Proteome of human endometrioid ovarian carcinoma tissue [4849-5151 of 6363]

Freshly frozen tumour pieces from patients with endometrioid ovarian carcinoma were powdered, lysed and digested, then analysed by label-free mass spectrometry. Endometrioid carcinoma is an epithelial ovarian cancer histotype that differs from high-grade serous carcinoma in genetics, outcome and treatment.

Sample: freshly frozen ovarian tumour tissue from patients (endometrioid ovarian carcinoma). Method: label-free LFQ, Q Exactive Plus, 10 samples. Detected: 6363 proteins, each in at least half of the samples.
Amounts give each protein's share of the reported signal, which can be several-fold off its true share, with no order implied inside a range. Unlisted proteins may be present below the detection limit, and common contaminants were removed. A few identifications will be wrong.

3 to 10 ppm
gene name,description
AAR2,Protein AAR2 homolog
ABCB6,ATP-binding cassette sub-family B member 6
ABCD1,ATP-binding cassette sub-family D member 1
ABI2,Abl interactor 2
ACOT11,Acyl-coenzyme A thioesterase 11
ACP5,Tartrate-resistant acid phosphatase type 5
AFTPH,Aftiphilin
AMT,"Aminomethyltransferase, mitochondrial"
ANGPTL2,Angiopoietin-related protein 2
ANKLE2,Ankyrin repeat and LEM domain-containing protein 2
ANKRD28,Serine/threonine-protein phosphatase 6 regulatory ankyrin repeat subunit A
ANKZF1,tRNA endonuclease ANKZF1
AP1S2,AP-1 complex subunit sigma-2
AP3M2,AP-3 complex subunit mu-2
APLP2,Amyloid beta precursor like protein 2
APOBEC3F,DNA dC->dU-editing enzyme APOBEC-3F
ARHGAP12,Rho GTPase-activating protein 12
ARHGEF17,Rho guanine nucleotide exchange factor 17
ARMCX1,Armadillo repeat-containing X-linked protein 1
ARRDC1,Arrestin domain-containing protein 1
ARSB,Arylsulfatase B
ATL1,Atlastin-1
ATP9A,Probable phospholipid-transporting ATPase IIA
B3GAT3,Galactosylgalactosylxylosylprotein 3-beta-glucuronosyltransferase 3
B3GLCT,"Beta-1,3-glucosyltransferase"
BAIAP2L1,BAR/IMD domain-containing adapter protein 2-like 1
BCL2,Apoptosis regulator Bcl-2
BICD2,Protein bicaudal D homolog 2
BMI1,Polycomb complex protein BMI-1
BNIP1,Vesicle transport protein SEC20
BRD2,Bromodomain-containing protein 2
BSPRY,B box and SPRY domain-containing protein
BUD23,18S rRNA (guanine-N(7))-methyltransferase
CAMK1,Calcium/calmodulin-dependent protein kinase type 1
CAMSAP2,Calmodulin-regulated spectrin-associated protein 2
CAMSAP3,Calmodulin-regulated spectrin-associated protein 3
CARD19,Caspase recruitment domain-containing protein 19
CC2D1B,Coiled-coil and C2 domain-containing protein 1B
CD209,CD209 antigen
CHIT1,Chitotriosidase-1
CHM,Rab proteins geranylgeranyltransferase component A 1
CHMP7,Charged multivesicular body protein 7
CIAO2A,Cytosolic iron-sulfur assembly component 2A
CIAO3,Cytosolic iron-sulfur assembly component 3
CILP2,Cartilage intermediate layer protein 2
CLC,Galectin-10
CLCN7,H(+)/Cl(-) exchange transporter 7
CLSTN1,Calsyntenin-1
COL7A1,Collagen alpha-1(VII) chain
COMMD5,COMM domain-containing protein 5
COQ8B,"Atypical kinase COQ8B, mitochondrial"
CORO2A,Coronin-2A
COX11,"Cytochrome c oxidase assembly protein COX11, mitochondrial"
COX17,Cytochrome c oxidase copper chaperone
CPE,Carboxypeptidase E
CRABP1,Cellular retinoic acid-binding protein 1
CRLF3,Cytokine receptor-like factor 3
CTDP1,RNA polymerase II subunit A C-terminal domain phosphatase
DAPK3,Death-associated protein kinase 3
DCUN1D5,DCN1-like protein 5
DEF6,Differentially expressed in FDCP 6 homolog
DENND2D,DENN domain-containing protein 2D
DERL2,Derlin-2
DHRS11,Dehydrogenase/reductase SDR family member 11
DHRS2,"Dehydrogenase/reductase SDR family member 2, mitochondrial"
DHX32,Putative pre-mRNA-splicing factor ATP-dependent RNA helicase DHX32
DHX8,ATP-dependent RNA helicase DHX8
DMAP1,DNA methyltransferase 1-associated protein 1
DNAH5,Dynein axonemal heavy chain 5
DNAJB12,DnaJ homolog subfamily B member 12
DOCK8,Dedicator of cytokinesis protein 8
DYNC2H1,Cytoplasmic dynein 2 heavy chain 1
DYRK1B,Dual specificity tyrosine-phosphorylation-regulated kinase 1B
EBAG9,Receptor-binding cancer antigen expressed on SiSo cells
EFCAB14,EF-hand calcium-binding domain-containing protein 14
EHMT2,Histone-lysine N-methyltransferase EHMT2
ELN,Elastin
EMC10,ER membrane protein complex subunit 10
EMC8,ER membrane protein complex subunit 8
EML1,Echinoderm microtubule-associated protein-like 1
ESR1,Estrogen receptor
EXOC6,Exocyst complex component 6
EXOSC4,Exosome complex component RRP41
EXOSC5,Exosome complex component RRP46
FAIM,Fas apoptotic inhibitory molecule 1
FAM98C,Protein FAM98C
FARS2,"Phenylalanine--tRNA ligase, mitochondrial"
FBXO21,F-box only protein 21
FBXO4,F-box only protein 4
FIBIN,Fin bud initiation factor homolog
FOLH1,Glutamate carboxypeptidase 2
FRG1,Protein FRG1
GALNT12,Polypeptide N-acetylgalactosaminyltransferase 12
GATB,"Glutamyl-tRNA(Gln) amidotransferase subunit B, mitochondrial"
GBP5,Guanylate-binding protein 5
GCNT1,"Beta-1,3-galactosyl-O-glycosyl-glycoprotein beta-1,6-N-acetylglucosaminyltransferase"
GDAP1,Ganglioside-induced differentiation-associated protein 1
GGACT,Gamma-glutamylaminecyclotransferase
GGCX,Vitamin K-dependent gamma-carboxylase
GIPC2,PDZ domain-containing protein GIPC2
GJA1,Gap junction alpha-1 protein
GLCE,D-glucuronyl C5-epimerase
GNG7,Guanine nucleotide-binding protein G(I)/G(S)/G(O) subunit gamma-7
GNL2,Nucleolar GTP-binding protein 2
GPALPP1,GPALPP motifs-containing protein 1
GPD1,"Glycerol-3-phosphate dehydrogenase [NAD(+)], cytoplasmic"
HCK,Tyrosine-protein kinase HCK
HIF1AN,Hypoxia-inducible factor 1-alpha inhibitor
HMGN3,High mobility group nucleosome-binding domain-containing protein 3
HSCB,Iron-sulfur cluster co-chaperone protein HscB
HSPA13,Heat shock 70 kDa protein 13
IDUA,Alpha-L-iduronidase
IFT172,Intraflagellar transport protein 172 homolog
IFT22,Intraflagellar transport protein 22 homolog
IFT70A/IFT70B,Intraflagellar transport protein 70A
IGKV1-16,Immunoglobulin kappa variable 1-16
IGLV2-11,Immunoglobulin lambda variable 2-11
IMP3,U3 small nucleolar ribonucleoprotein protein IMP3
INTS10,Integrator complex subunit 10
INTS2,Integrator complex subunit 2
INTS8,Integrator complex subunit 8
IRF3,Interferon regulatory factor 3
ISCU,Iron-sulfur cluster assembly enzyme ISCU
ITFG1,T-cell immunomodulatory protein
ITGB3,Integrin beta-3
ITPKC,Inositol-trisphosphate 3-kinase C
JMJD6,Bifunctional arginine demethylase and lysyl-hydroxylase JMJD6
JMJD7/PLA2G4B,Bifunctional peptidase and (3S)-lysyl hydroxylase JMJD7
KMT2A,Histone-lysine N-methyltransferase 2A
LAGE3,EKC/KEOPS complex subunit LAGE3
LAMTOR4,Ragulator complex protein LAMTOR4
LDAH,Lipid droplet-associated hydrolase
LPA,Apolipoprotein(a)
LRRFIP2,Leucine-rich repeat flightless-interacting protein 2
LSM12,Protein LSM12
LTN1,E3 ubiquitin-protein ligase listerin
LUC7L,Putative RNA-binding protein Luc7-like 1
LYPD3,Ly6/PLAUR domain-containing protein 3
LYRM4,LYR motif-containing protein 4
MAGED1,Melanoma-associated antigen D1
MAP3K4,Mitogen-activated protein kinase kinase kinase 4
MAZ,Myc-associated zinc finger protein
MBD3,Methyl-CpG-binding domain protein 3
MBLAC2,Acyl-coenzyme A thioesterase MBLAC2
MED14,Mediator of RNA polymerase II transcription subunit 14
MICALL2,MICAL-like protein 2
MLH1,DNA mismatch repair protein Mlh1
MLPH,Melanophilin
MOCS3,Adenylyltransferase and sulfurtransferase MOCS3
MRPL20,Large ribosomal subunit protein bL20m
MRPL55,Large ribosomal subunit protein mL55
MRPL58,Large ribosomal subunit protein mL62
MRPS11,Small ribosomal subunit protein uS11m
MRPS18C,Small ribosomal subunit protein bS18m
MRPS26,Small ribosomal subunit protein mS26
MRPS33,Small ribosomal subunit protein mS33
MSRB2,"Methionine-R-sulfoxide reductase B2, mitochondrial"
MSRB3,Methionine-R-sulfoxide reductase B3
MTFP1,Mitochondrial fission process protein 1
MTHFS,5-formyltetrahydrofolate cyclo-ligase
MTM1,Myotubularin
MTMR1,Phosphatidylinositol-3-phosphate phosphatase MTMR1
MVB12A,Multivesicular body subunit 12A
MX2,Interferon-induced GTP-binding protein Mx2
MZT2A/MZT2B,Mitotic-spindle organizing protein 2A
NCAPD2,Condensin complex subunit 1
NDUFAF3,NADH dehydrogenase [ubiquinone] 1 alpha subcomplex assembly factor 3
NEDD4,E3 ubiquitin-protein ligase NEDD4
NGDN,Neuroguidin
NHSL3,NHS-like protein 3
NME7,Nucleoside diphosphate kinase homolog 7
NMRK1,Nicotinamide riboside kinase 1
NOL10,Nucleolar protein 10
NOP53,Ribosome biogenesis protein NOP53
NOTCH2,Neurogenic locus notch homolog protein 2
NR2F6,Nuclear receptor subfamily 2 group F member 6
NSD3,Histone-lysine N-methyltransferase NSD3
NSUN4,5-cytosine rRNA methyltransferase NSUN4
NUBPL,Iron-sulfur cluster transfer protein NUBPL
ODF2,Outer dense fiber protein 2
PAAF1,Proteasomal ATPase-associated factor 1
PAX8,Paired box protein Pax-8
PCDH1,Protocadherin-1
PCK1,"Phosphoenolpyruvate carboxykinase, cytosolic [GTP]"
PDE8A,"High affinity cAMP-specific and IBMX-insensitive 3',5'-cyclic phosphodiesterase 8A"
PDPK1/PDPK2P,3-phosphoinositide-dependent protein kinase 1
PHAX,Phosphorylated adapter RNA export protein
PHC2,Polyhomeotic-like protein 2
PHF14,PHD finger protein 14
PHF8,Histone lysine demethylase PHF8
PI3,Elafin
PIK3C3,Phosphatidylinositol 3-kinase catalytic subunit type 3
PIP4P1,"Type 1 phosphatidylinositol 4,5-bisphosphate 4-phosphatase"
PLEKHA1,Pleckstrin homology domain-containing family A member 1
PLEKHA2,Pleckstrin homology domain-containing family A member 2
PLEKHM2,Pleckstrin homology domain-containing family M member 2
PLLP,Plasmolipin
PNKP,Bifunctional polynucleotide phosphatase/kinase
POLR3C,DNA-directed RNA polymerase III subunit RPC3
PPAN,Suppressor of SWI4 1 homolog
PPP1R14A,Protein phosphatase 1 regulatory subunit 14A
PPP2R1B,Serine/threonine-protein phosphatase 2A 65 kDa regulatory subunit A beta isoform
PPP6R2,Serine/threonine-protein phosphatase 6 regulatory subunit 2
PRG2,Bone marrow proteoglycan
PRKAG2,5'-AMP-activated protein kinase subunit gamma-2
PVR,Poliovirus receptor
Q6ZSR9,Uncharacterized protein FLJ45252
QPCTL,Glutaminyl-peptide cyclotransferase-like protein
RAB11FIP5,Rab11 family-interacting protein 5
RAB12,Ras-related protein Rab-12
RAB27B,Ras-related protein Rab-27B
RAB3A,Ras-related protein Rab-3A
RABGEF1,Rab5 GDP/GTP exchange factor
RAF1,RAF proto-oncogene serine/threonine-protein kinase
RAP1GAP,Rap1 GTPase-activating protein 1
RBCK1,RanBP-type and C3HC4-type zinc finger-containing protein 1
RBM15B,Putative RNA-binding protein 15B
RCHY1,RING finger and CHY zinc finger domain-containing protein 1
REL,Proto-oncogene c-Rel
RETREG2,Reticulophagy regulator 2
RFX1,MHC class II regulatory factor RFX1
RNASE4,Ribonuclease 4
RPAP1,RNA polymerase II-associated protein 1
RRM2,Ribonucleoside-diphosphate reductase subunit M2
RXRB/RXRG,Retinoic acid receptor RXR-beta
SAA1,Serum amyloid A-1 protein
SAP130,Histone deacetylase complex subunit SAP130
SCLT1,Sodium channel and clathrin linker 1
SCO2,"Protein SCO2 homolog, mitochondrial"
SELENOI,Ethanolaminephosphotransferase 1
SGSM3,Small G protein signaling modulator 3
SH3YL1,SH3 domain-containing YSC84-like protein 1
SIPA1,Signal-induced proliferation-associated protein 1
SIPA1L1,Signal-induced proliferation-associated 1-like protein 1
SLC19A3,Thiamine transporter 2
SLC25A40,Mitochondrial glutathione transporter SLC25A40
SLC26A6,Solute carrier family 26 member 6
SLC38A2,Sodium-coupled neutral amino acid symporter 2
SLC39A11,Zinc transporter ZIP11
SLC41A3,Solute carrier family 41 member 3
SLC44A3,Choline transporter-like protein 3
SMARCAD1,SWI/SNF-related matrix-associated actin-dependent regulator of chromatin subfamily A containing DEAD/H box 1
SMC4,Structural maintenance of chromosomes protein 4
SMOC2,SPARC-related modular calcium-binding protein 2
SNUPN,Snurportin-1
SNX30,Sorting nexin-30
SNX8,Sorting nexin-8
SQLE,Squalene monooxygenase
SRBD1,S1 RNA-binding domain-containing protein 1
STRA6,Receptor for retinol uptake STRA6
SURF1,Surfeit locus protein 1
SYTL4,Synaptotagmin-like protein 4
TAF10,Transcription initiation factor TFIID subunit 10
TAMM41,"Phosphatidate cytidylyltransferase, mitochondrial"
TBC1D22A,TBC1 domain family member 22A
TBC1D2B,TBC1 domain family member 2B
TCF20,Transcription factor 20
TERF2,Telomeric repeat-binding factor 2
TFB2M,"Dimethyladenosine transferase 2, mitochondrial"
TLE1/TLE4,Transducin-like enhancer protein 1
TMEM181,Transmembrane protein 181
TMEM201,Transmembrane protein 201
TMEM256,Transmembrane protein 256
TMOD1,Tropomodulin-1
TNFSF13/TNFSF12,Tumor necrosis factor ligand superfamily member 13
TOM1L1,TOM1-like protein 1
TPBG,Trophoblast glycoprotein
TPRG1L,Tumor protein p63-regulated gene 1-like protein
TRAF6,TNF receptor-associated factor 6
TRAPPC10,Trafficking protein particle complex subunit 10
TRAPPC12,Trafficking protein particle complex subunit 12
TRIM26,Tripartite motif-containing protein 26
TRMT1,tRNA (guanine(26)-N(2))-dimethyltransferase
TRPT1,tRNA 2'-phosphotransferase 1
TSC2,Tuberin
TSR2,Pre-rRNA-processing protein TSR2 homolog
TTC21B,Tetratricopeptide repeat protein 21B
TTC27,Tetratricopeptide repeat protein 27
TWSG1,Twisted gastrulation protein homolog 1
UAP1L1,UDP-N-acetylhexosamine pyrophosphorylase-like protein 1
UBE2F,NEDD8-conjugating enzyme UBE2F
UPRT,Uracil phosphoribosyltransferase homolog
URB1,Nucleolar pre-ribosomal-associated protein 1
USH1C,Harmonin
UTP11,Probable U3 small nucleolar RNA-associated protein 11
VANGL2,Vang-like protein 2
VASN,Vasorin
VPS13D,Intermembrane lipid transfer protein VPS13D
VPS37C,Vacuolar protein sorting-associated protein 37C
WDR46,WD repeat-containing protein 46
WDR54,WD repeat-containing protein 54
WIZ,Protein Wiz
XDH,Xanthine dehydrogenase/oxidase
XYLB,Xylulose kinase
YIF1B,Protein YIF1B
YIPF4,Protein YIPF4
YME1L1,ATP-dependent zinc metalloprotease YME1L1
ZDHHC13,Palmitoyltransferase ZDHHC13
ZFAND1,AN1-type zinc finger protein 1
ZFYVE21,Zinc finger FYVE domain-containing protein 21
ZMYM2,Zinc finger MYM-type protein 2
ZNF148,Zinc finger protein 148
ZNF22,Zinc finger protein 22